Arhgap25 (Rho GTPase activating protein 25), Rattus norvegicus [D3ZGL1]

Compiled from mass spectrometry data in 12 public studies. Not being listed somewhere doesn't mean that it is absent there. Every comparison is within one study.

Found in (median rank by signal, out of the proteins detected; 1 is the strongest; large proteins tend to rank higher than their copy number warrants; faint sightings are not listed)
* NR8383 cells — #1300 of 6000 (1 study)
* glomerulus — #2500 of 6200 (1 study)
* frontal cortex — #2500 of 5800 (2 studies, 2000 to 2900)
* medial prefrontal cortex — #2500 of 4500 (1 study)
* hippocampus — #3300 of 8000 (3 studies, 2400 to 4100)
* thymus — #2400 of 3800 (1 study)
* kidney tubules — #3000 of 5900 (1 study)
* liver — #3300 of 5200 (2 studies, 2200 to 4300)
* neurointermediate lobe of pituitary — #4900 of 7800 (1 study)

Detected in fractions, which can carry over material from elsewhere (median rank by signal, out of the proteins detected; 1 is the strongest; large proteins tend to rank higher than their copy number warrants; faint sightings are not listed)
* frontal cortex, synaptosomes — #1900 of 6700 (1 study)

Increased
* NHE6 knockout vs wild type [hippocampus of young (1.5-month-old) male rats]: 1.3× (n=7)